## Splicing factor 3B subunit 5 (Sf3b5), Mus musculus

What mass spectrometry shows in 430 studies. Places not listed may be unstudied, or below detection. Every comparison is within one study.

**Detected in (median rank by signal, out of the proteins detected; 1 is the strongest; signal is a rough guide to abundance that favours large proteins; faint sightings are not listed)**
* small cell lung cancer cells	rank 330 of 5700 (1 study)
* liver-recruited macrophages	rank 520 of 4600 (1 study)
* orthotopic ovarian tumor	rank 250 of 930 (1 study)
* pluripotent stem cells	rank 840 of 7000 (1 study)
* lung adenocarcinoma cells	rank 750 of 5500 (1 study)
* round spermatids	rank 810 of 6100 (2 studies, 630 to 990)
* cortical projection neurons	rank 390 of 1400 (1 study)
* BMA3.1A7 cells	rank 800 of 5500 (1 study)
* hematopoietic progenitor cells	rank 900 of 6600 (1 study)
* splenic red pulp macrophages	rank 920 of 6400 (1 study)
* blood progenitor cells	rank 1000 of 8300 (1 study)
* T cells	rank 960 of 6800 (2 studies, 760 to 1200)
* Paneth cells	rank 820 of 4600 (1 study)
* spermatocytes	rank 1000 of 7000 (1 study)
* pre-B cells	rank 680 of 3000 (2 studies, 120 to 1200)
* CD4+ T cells	rank 980 of 6100 (7 studies, 370 to 4400)
* pancreatic cancer cells	rank 1100 of 7100 (1 study)
* intestinal epithelial cells	rank 1100 of 7300 (1 study)
* oocytes and preimplantation embryos	rank 670 of 2600 (1 study)
* spleen T cells	rank 760 of 3300 (1 study)
* CD8+ T cells	rank 1100 of 6500 (12 studies, middle half 930 to 1300)
* activated splenocytes	rank 1000 of 5000 (1 study)
* MutuDC cells	rank 1100 of 6400 (1 study)
* bone marrow inflammatory monocytes	rank 1200 of 6700 (1 study)
* Paneth cells (Mus musculus with Salmonella enterica)	rank 970 of 4600 (1 study)
* kidney medullary cells	rank 940 of 4200 (1 study)
* AML cells	rank 1100 of 5600 (1 study)
* primary myoblasts	rank 1100 of 5000 (2 studies, 980 to 1200)
* retinal progenitor cells	rank 1100 of 4700 (1 study)
* liver sinusoidal endothelial cells	rank 1300 of 6500 (1 study)
* Ba/F3 cells	rank 1100 of 4900 (3 studies, 950 to 1300)
* BV-2 cells	rank 1200 of 6100 (4 studies, 360 to 3500)
* dentate gyrus granule cell layer	rank 980 of 3700 (1 study)
* hepatoma cells	rank 1500 of 8600 (1 study)
* Hepa 1-6 cells	rank 1300 of 6100 (2 studies, 900 to 1700)
* RIL-175 cells	rank 740 of 1900 (1 study)
* MEF cells	rank 1200 of 5100 (1 study)
* peritoneal macrophages	rank 1400 of 6800 (1 study)
* immortalized bone marrow-derived macrophages	rank 1100 of 4400 (5 studies, 700 to 3100)
* bEnd.3 cells	rank 1300 of 5600 (1 study)
* renal proximal tubule cells	rank 800 of 2000 (1 study)
* oocytes	rank 1200 of 3900 (2 studies, 970 to 1300)
* LM3 cells	rank 1400 of 5800 (1 study)
* muscle satellite cells	rank 980 of 2700 (1 study)
* neural progenitor cells	rank 1300 of 4600 (2 studies, 810 to 1800)
* spermatogonia	rank 1500 of 5900 (2 studies, 730 to 2200)
* mammary tumor cells	rank 1000 of 2700 (1 study)
* neural stem cells	rank 1200 of 4000 (3 studies, 1000 to 4600)
* bone marrow pro/pre-B cells	rank 1300 of 4200 (1 study)
* colon crypt stem cells	rank 780 of 1600 (1 study)
* Hoxb8-derived macrophages	rank 1400 of 5100 (2 studies, 760 to 2100)
* brain endothelial cells	rank 1400 of 4900 (4 studies, 1200 to 2700)
* Neuro-2a cells	rank 1700 of 6900 (3 studies, 1000 to 2800)
* mIMCD-3 cells	rank 1400 of 5100 (2 studies, 920 to 2000)
* embryonic stem cells	rank 1400 of 4900 (19 studies, middle half 1000 to 1700)
* bone marrow monocytes	rank 1300 of 4100 (1 study)
* posterior presomitic mesoderm	rank 1800 of 7400 (1 study)
* hepatocytes	rank 1700 of 6600 (3 studies, 560 to 3700)
* spleen	rank 1900 of 7800 (8 studies, middle half 1800 to 2000)
* femur	rank 1700 of 6200 (1 study)
* ovary	rank 1800 of 6900 (2 studies, 1700 to 1900)
* somites	rank 1900 of 7500 (1 study)
* microglia	rank 1700 of 6100 (8 studies, middle half 1600 to 1900)
* spinal cord stem cell cultures	rank 1900 of 7700 (1 study)
* anterior presomitic mesoderm	rank 1900 of 7500 (1 study)
* forepaw	rank 940 of 1800 (1 study)
* retina	rank 1500 of 4400 (9 studies, middle half 1400 to 1800)
* hippocampal neurons	rank 2000 of 8000 (1 study)
* hippocampal CA pyramidal cell layer	rank 1400 of 3800 (1 study)
* colon absorptive progenitor cells	rank 920 of 1600 (1 study)
* naive CD4+ T cells	rank 1300 of 3100 (1 study)
* osteoclasts	rank 1300 of 3400 (1 study)
* forearm bone	rank 1800 of 6400 (1 study)
* quadriceps muscle	rank 1300 of 3100 (1 study)
* pancreatic islets	rank 1900 of 7000 (2 studies, 1800 to 2100)
* intestine	rank 1800 of 6000 (4 studies, 1300 to 2600)
* intestinal crypts	rank 1500 of 4100 (1 study)
* Hoxb8 progenitor cells	rank 1600 of 4800 (1 study)
* pelvis	rank 1800 of 6100 (1 study)
* AML12 cells	rank 1500 of 4100 (3 studies, 1300 to 4300)
* preCFU-E bone marrow progenitors	rank 1600 of 4400 (1 study)
* skin	rank 1800 of 5500 (2 studies, 1500 to 2100)
* preMegE bone marrow progenitors	rank 1600 of 4200 (1 study)
* bone marrow	rank 1900 of 5800 (2 studies, 1200 to 2500)
* iKras PDAC cells	rank 1700 of 5100 (1 study)
* spinal cord macrophages	rank 2200 of 8400 (1 study)
* small intestine	rank 2000 of 6900 (1 study)
* macrophages	rank 1800 of 5500 (2 studies, 1200 to 2500)
* bone marrow neutrophils	rank 1500 of 3700 (2 studies, 890 to 2200)
* fibroblasts	rank 2000 of 6400 (2 studies, 1200 to 2800)
* calvarial osteoblasts	rank 1700 of 4800 (1 study)
* mast cells	rank 2100 of 6600 (1 study)
* NIH-3T3 cells	rank 1800 of 4900 (7 studies, 610 to 3100)
* pancreatic epithelial cells	rank 1900 of 5400 (1 study)
* back skin	rank 1500 of 3600 (1 study)
* NCU10K cells	rank 1600 of 3600 (1 study)
* bone marrow-derived macrophages	rank 1700 of 4300 (6 studies, 1000 to 5100)
* colon epithelial cells	rank 2000 of 5800 (4 studies, 1500 to 2700)
* neuroblastoma tumor	rank 2400 of 8200 (2 studies, 1300 to 3500)
* embryo head	rank 2300 of 7400 (1 study)
* IMG microglial cells	rank 2400 of 7700 (2 studies, 2100 to 2700)
* cerebellum	rank 2200 of 6000 (5 studies, 2000 to 3500)
* lung tumor	rank 2000 of 5000 (2 studies, 1900 to 2100)
* blastocyst	rank 1900 of 4400 (3 studies, 1400 to 2900)
* Th2 cells	rank 2400 of 7200 (2 studies, 1800 to 3000)
* embryonic cerebral cortex	rank 2200 of 6200 (2 studies, 1500 to 2900)
* embryo	rank 2100 of 5700 (1 study)
* lens	rank 1600 of 3200 (1 study)
* RAW264.7 cells (Mus musculus with Streptococcus suis)	rank 1500 of 2800 (1 study)
* dorsal root ganglion	rank 2600 of 7900 (3 studies, 1900 to 2800)
* bone marrow-derived dendritic cells	rank 1600 of 2900 (2 studies, 1500 to 1600)
* colon	rank 2500 of 7500 (5 studies, 1500 to 3300)
* Pfa1 cells	rank 1900 of 4100 (1 study)
* granulosa cells	rank 1700 of 3200 (1 study)
* Y1 cells	rank 1700 of 3400 (1 study)
* glomerulus	rank 2400 of 6300 (3 studies, 850 to 4100)
* embryonic fibroblasts	rank 2000 of 4400 (19 studies, middle half 1600 to 2900)
* cortical cultures (Mus musculus with Human alphaherpesvirus 1)	rank 2000 of 4100 (1 study)
* testis	rank 2500 of 6600 (6 studies, 1700 to 3800)
* RAW264.7 cells	rank 2200 of 5100 (2 studies, 1800 to 2600)
* GT1-7 cells	rank 1900 of 3700 (1 study)
* jejunum	rank 2700 of 7600 (2 studies, 2600 to 2800)
* bone marrow-derived dendritic cells (Mus musculus with Murine coronavirus)	rank 1600 of 2600 (1 study)
* cytotoxic T cells	rank 2500 of 6600 (5 studies, 1500 to 4500)
* hematopoietic stem cells	rank 2300 of 5100 (2 studies, 1000 to 3500)
* lung	rank 2500 of 6300 (11 studies, middle half 1500 to 2900)
* activated B cells	rank 2800 of 7800 (2 studies, 2400 to 3300)
* pancreatic beta cells	rank 1700 of 2700 (2 studies, 370 to 3000)
* activated T cells	rank 1500 of 2300 (1 study)
* reprogrammed hepatocytes	rank 2000 of 3800 (1 study)
* peritoneal exudate cells	rank 2300 of 4700 (1 study)
* Pfa1 embryonic fibroblasts	rank 1700 of 2800 (1 study)
* cortical neurons	rank 2400 of 5500 (5 studies, 1200 to 5500)
* olfactory bulb	rank 2000 of 3600 (1 study)
* colon epithelium (Mus musculus with Citrobacter rodentium)	rank 2600 of 6300 (1 study)
* MIN6 cells	rank 2500 of 5600 (2 studies, 940 to 4000)
* prostate	rank 1900 of 3100 (2 studies, 1800 to 2000)
* cecum	rank 2200 of 4200 (1 study)
* synovial fluid cells	rank 1900 of 3100 (1 study)
* cortical cultures	rank 2300 of 4200 (1 study)
* kidney	rank 2800 of 6600 (12 studies, middle half 2300 to 3400)
* preosteoclasts	rank 2600 of 5600 (1 study)
* liver	rank 2600 of 5500 (37 studies, middle half 2200 to 3500)
* immortalized macrophages	rank 2500 of 4900 (1 study)
* B16-F10 cells	rank 3000 of 7400 (1 study)
* calvaria	rank 2400 of 4600 (1 study)
* intestinal organoids	rank 2400 of 4600 (3 studies, 1300 to 2900)
* Hoxb8-derived neutrophils	rank 2200 of 3900 (1 study)
* large intestine	rank 3100 of 7300 (1 study)
* morula	rank 2400 of 4300 (2 studies, 1600 to 3200)
* natural killer cells	rank 2400 of 4600 (2 studies, 2200 to 2700)
* muscle stem cells	rank 2800 of 5900 (2 studies, 1600 to 4000)
* peritoneal mast cells	rank 2500 of 4700 (1 study)
* cerebral cortex	rank 3000 of 6500 (8 studies, middle half 2900 to 3400)
* pericytes	rank 2600 of 5000 (1 study)
* leukemia stem cells	rank 2900 of 6100 (2 studies, 1400 to 4500)
* Th17 cells	rank 2900 of 6000 (1 study)
* thymus	rank 3400 of 7800 (3 studies, 2100 to 3500)
* skeletal muscle	rank 3100 of 6500 (3 studies, 1700 to 3100)
* mixed forebrain culture	rank 2200 of 3300 (1 study)
* cortical GFP-negative cells	rank 2400 of 3900 (2 studies, 2000 to 2900)
* gonadal white adipocytes	rank 3400 of 7600 (1 study)
* small intestine epithelium	rank 2700 of 4900 (1 study)
* cardiac outflow tract	rank 3100 of 6200 (1 study)
* skin fibroblasts	rank 2900 of 5400 (1 study)
* hippocampus	rank 3000 of 5600 (10 studies, middle half 2800 to 3300)
* γδT17 cells	rank 3100 of 6100 (1 study)
* astrocytes	rank 3300 of 6800 (2 studies, 2200 to 4500)
* stomach	rank 3500 of 7700 (3 studies, 2500 to 4300)
* full-grown oocytes	rank 2400 of 3400 (1 study)
* cortical neurons (Mus musculus with West Nile virus)	rank 2900 of 4800 (1 study)
* blood basophils	rank 2500 of 3700 (1 study)
* circle of Willis	rank 2600 of 4000 (1 study)
* neocortex	rank 3000 of 5100 (1 study)
* cortico-hippocampal neurons	rank 2600 of 3800 (1 study)
* striatum	rank 3000 of 5200 (4 studies, 3000 to 5700)
* marginal zone B cells	rank 2900 of 4900 (1 study)
* splenic marginal zone B cells	rank 3000 of 4900 (1 study)
* alveolar macrophages	rank 2700 of 4000 (1 study)
* brain	rank 3500 of 6700 (15 studies, middle half 3000 to 4200)
* frontal cortex	rank 2800 of 4200 (1 study)
* lung neutrophils	rank 2600 of 3800 (1 study)
* CGR8 cells	rank 3300 of 6000 (1 study)
* gastruloids	rank 3100 of 5000 (1 study)
* left atrium	rank 3200 of 5500 (1 study)
* corpus callosum	rank 2900 of 4500 (1 study)
* heart	rank 3200 of 5500 (7 studies, 2500 to 4200)
* hypothalamus	rank 3600 of 6700 (4 studies, 2700 to 4800)
* aorta	rank 3100 of 4800 (1 study)
* sciatic nerve	rank 3400 of 5800 (2 studies, 2900 to 3800)
* paw skin	rank 3700 of 6900 (2 studies, 3300 to 4200)
* T-cell blasts	rank 2900 of 4100 (1 study)
* epididymal white adipose tissue	rank 3600 of 6200 (3 studies, 2600 to 4400)
* right atrium	rank 3400 of 5500 (1 study)
* E0771 cells	rank 3600 of 6000 (1 study)
* right ventricle	rank 3400 of 5000 (2 studies, 3300 to 3400)
* head	rank 3600 of 5800 (1 study)
* forebrain	rank 4300 of 7600 (1 study)
* left ventricle	rank 3500 of 5200 (2 studies, 3300 to 3700)
* glomeruli	rank 4900 of 9700 (1 study)
* pancreas	rank 4400 of 7400 (2 studies, 4100 to 4700)
* ileum	rank 4000 of 6100 (1 study)
* kidney tubules	rank 4200 of 6600 (1 study)
* visceral adipose tissue	rank 4900 of 8700 (1 study)
* B cells	rank 4600 of 7500 (1 study)
* adipose tissue	rank 4300 of 6500 (1 study)
* brown adipose tissue	rank 4400 of 7000 (2 studies, 4200 to 4700)
* ML-1 cells	rank 4500 of 7000 (1 study)
* prefrontal cortex	rank 4300 of 6200 (1 study)
* subcutaneous adipose tissue	rank 5200 of 8700 (1 study)
* lung fibroblasts	rank 4800 of 7100 (1 study)
* thalamus	rank 5600 of 8800 (1 study)
* mammary xenograft tumor (Homo sapiens with Mus musculus)	rank 5600 of 8300 (1 study)
* primary neurons	rank 6400 of 9200 (1 study)

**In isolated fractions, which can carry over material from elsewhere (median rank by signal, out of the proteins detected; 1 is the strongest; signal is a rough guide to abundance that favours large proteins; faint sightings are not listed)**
* liver, pericentric heterochromatin	rank 180 of 2100 (1 study)
* brain, pericentric heterochromatin	rank 340 of 2800 (1 study)
* liver, nucleus	rank 340 of 2800 (1 study)
* Neuro-2a cells, insoluble fraction	rank 210 of 800 (1 study)
* brain, nucleus	rank 510 of 3100 (1 study)
* embryonic stem cells, nucleus	rank 800 of 6700 (1 study)
* J774 macrophages, light membranes	rank 620 of 3100 (1 study)
* pluripotent stem cells, chromatin	rank 860 of 5600 (1 study)
* kidney, nuclear extract	rank 1000 of 7200 (1 study)
* embryonic stem cells, nuclear extract	rank 850 of 3800 (1 study)
* forebrain excitatory neurons, nucleus	rank 640 of 2100 (1 study)
* cortical neuron soma, soma	rank 1100 of 5800 (1 study)
* iKras PDAC cells, OOPS organic phase	rank 750 of 2600 (1 study)
* bone marrow neutrophils, neutrophil extracellular traps	rank 1200 of 4600 (1 study)
* liver, nuclear extract	rank 1600 of 6500 (1 study)
* gonadal white adipocytes, culture medium	rank 1600 of 6900 (1 study)
* bone marrow, cytoplasm	rank 1800 of 7300 (1 study)
* lung, nuclear extract	rank 1800 of 7400 (1 study)

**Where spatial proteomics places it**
* nucleus, non-chromatin	E14TG2a cells
* nucleus	liver

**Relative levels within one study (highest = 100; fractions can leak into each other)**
* microglia 100, BV-2 cells 22
* liver 100, kidney 75, brain 50
* dorsal root ganglion 100, paw skin 61, dorsal spinal cord 52, sciatic nerve 44

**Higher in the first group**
* trametinib plus nintedanib (7 days) vs untreated, in secreted proteins in concentrated culture supernatant of mouse 9091 pancreatic cancer cells: 1.6-fold (n=3)
* activated vs naive, in primary B cells from mouse lymph nodes: 12-fold (n=3)
* blastocyst vs full-grown oocyte, in blastocysts from C57BL/6J female x PWK/PhJ male mice, cultured in vitro from 8-cell embryos vs full-grown oocytes of C57BL/6J female mice: 3.3-fold (n=2)
* CRM12 C. rodentium-attached cells (6 dpi) vs uninfected, in EpCAM+ colonic epithelial cells sorted from distal colon of C57BL/6 mice: 1.3-fold (n=3)
* day 3 vs day 0 of reprogramming, CYLD-deficient, in mouse embryonic fibroblasts and early iPSC colonies during reprogramming with Yamanaka factors: 1.6-fold (n=3)
* wild-type Citrobacter rodentium infection vs uninfected, in intestinal epithelial cells isolated from the colon of mice: 1.3-fold (n=2)
* unilateral ureteral obstruction vs sham operation, in kidney of adult mice: 1.8-fold (n=5)
* postnatal day 30 vs postnatal day 1, wild type, in whole lenses of postnatal day 30 C57BL/6J mice vs whole lenses of postnatal day 1 C57BL/6J mice: 2.1-fold (n=3)
* IL-4 vs untreated, in cultured primary mouse mast cells: 1.9-fold (n=4)
* IgE and IL-4 vs untreated, in cultured primary mouse mast cells: 1.5-fold (n=4)
* IgE and IL-33 vs untreated, in cultured primary mouse mast cells: 2.1-fold (n=4)
* IL-4 and IL-33 vs untreated, in cultured primary mouse mast cells: 2.4-fold (n=4)
* IgE, IL-4 and IL-33 vs untreated, in cultured primary mouse mast cells: 2.3-fold (n=4)
* valinomycin vs vehicle, in mouse NIH-3T3 fibroblasts: 1.7-fold (n=3)
* Pkp2 conditional knockout vs control, in right ventricle of mice: 1.4-fold (n=5)
* smooth muscle-specific LRP1 knockout vs wild type, in superior mesenteric artery of 14-week-old mice: quantified only in LRP1 knockout (n=4)

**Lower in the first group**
* LPS + IL-4 stimulation vs naive, in primary B cells from mouse lymph nodes, activated in culture: 5.5-fold (n=3)
* LPS and IL-4 (24 h) vs naive, in CD19+ B cells sorted from lymph nodes of adult C57BL/6 mice: 3.5-fold (n=3)
* 4 weeks vs 1 week of age, in brain of C57BL/6J mice: 1.6-fold (n=9)
* treated vs untreated, in distal colon of mice: 1.7-fold (n=8)
* 2iL to serum/LIF for 3 days vs 2iL, in mouse E14Tg2a embryonic stem cells: 2-fold (n=3)
* day 4 neutrophils vs day 0 progenitors, control cells, in neutrophils differentiated from mouse Hoxb8 cells for 4 days vs mouse Hoxb8 cell-derived progenitors, before differentiation: 1.6-fold (n=3)
* GLP-1RA vs vehicle, in hypothalamus of male diet-induced obese C57BL/6J mice: 1.8-fold (n=5)
* 4 weeks vs 1 week of age, in kidney of C57BL/6J mice: 2-fold (n=10)
* osmotic stress (sucrose 450 mosm/L, 24 h) vs control medium, both mock transfected, in mouse embryonic fibroblast (MEF) cells: 2.1-fold (n=5)
* APP NL-G-F knock-in vs wild type, 12 months old, in CD11b-positive microglia isolated from cerebrum of mice: 2.5-fold (n=3)
* postnatal day 5 vs day 2, in oocytes isolated from mouse ovaries: 1.7-fold (n=6)
* postnatal day 15 vs day 10, in oocytes isolated from mouse ovaries: 1.9-fold (n=6)
* activated (CD11a-positive) vs control (CD11a-negative) CD4+ T cells, in P2rx7 knockout mice, in flow-sorted splenic CD4+ T cells from Plasmodium chabaudi-infected mice at day 6 of infection: quantified only in P2rx7-/- control (n=3)

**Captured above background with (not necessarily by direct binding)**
* EU-labelled vs no-EU control, 6 h of NANOG degradation, in EU-RNA click-chemistry pull-downs from mouse embryonic stem cells: quantified only in EU 6 h (n=3)
* anti-IgLON5 antibody-induced IgLON5 cluster proximity labeling vs control IgG labeling, in primary hippocampal neurons from wild-type neonatal mice cultured to DIV12, biotinylated by antibody-guided proximity labeling: 3.4-fold (n=4)
* anti-ARGLU1 pull-down vs IgG, both vehicle-treated, in RIME antibody pull-downs from mouse Neuro-2a cells: quantified only in ARGLU1 vehicle (n=2)

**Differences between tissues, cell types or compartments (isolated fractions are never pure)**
* isolated brain endothelial cells vs full brain tissue, in Mus musculus: 2.9-fold higher (n=4)
* dentate gyrus granule cells vs CA pyramidal cells, in Mus musculus: 1.7-fold higher (n=2)
* dorsal spinal cord vs dorsal root ganglia, in Mus musculus: 1.9-fold lower (n=6)
* kidney vs brain, in Mus musculus: 1.5-fold higher (n=2)
* kidney vs liver, ZT4, in Mus musculus nuclear extract: 1.9-fold higher (n=3)
* Lgr5-high cells vs Lgr5-low cells, in Mus musculus: 1.6-fold higher (n=12)
* liver vs brain, in Mus musculus: 2-fold higher (n=2)
* nucleus vs whole cell input, in mouse neural stem cells: 1.8-fold higher (n=4)
* pDC vs cDC1, in Mus musculus: 2.6-fold lower (n=4)
* pDC vs cDC2, in Mus musculus: 4.1-fold higher (n=4)